== Neurospora crassa mrpl20 (Large ribosomal subunit protein mL58) [Q1K6U7] ==

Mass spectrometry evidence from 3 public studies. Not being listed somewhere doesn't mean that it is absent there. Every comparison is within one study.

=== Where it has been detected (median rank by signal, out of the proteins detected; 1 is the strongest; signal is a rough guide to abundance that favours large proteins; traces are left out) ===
- cultured cells [no. 1600 of 3200 (2 studies, 1600 to 1700)]
- mycelium [no. 2000 of 3600 (1 study)]
- conidia [no. 2300 of 3600 (1 study)]